## CAALFM_CR09140CA (Meiotic sister chromatid recombination protein 1) in Candida albicans [A0A1D8PTW2]

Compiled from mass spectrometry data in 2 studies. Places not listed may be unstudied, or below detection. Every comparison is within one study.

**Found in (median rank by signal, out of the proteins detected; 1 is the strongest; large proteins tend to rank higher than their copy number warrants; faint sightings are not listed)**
* cultured cells  #1500 of 4300 (1 study)

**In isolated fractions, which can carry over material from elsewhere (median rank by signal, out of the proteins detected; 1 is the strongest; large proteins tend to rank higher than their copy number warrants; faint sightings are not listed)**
* cultured cells, mitochondria  #83 of 2000 (1 study)

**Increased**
* gid5 deletion vs wild type — Candida albicans cells — 3.1-fold (n=3)
* gid4 deletion vs wild type, before copper stress — Candida albicans cells — 2.3-fold (n=3)
* gid4 deletion vs wild type, 15 min copper stress — Candida albicans cells — 2.5-fold (n=3)
* gid4 deletion vs wild type, 60 min copper stress — Candida albicans cells — 2.2-fold (n=2)

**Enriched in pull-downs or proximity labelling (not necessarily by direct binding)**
* HA-Gid4 pull-down vs control strain, before copper stress — anti-HA pull-downs from Candida albicans cells — 2.8-fold (n=3)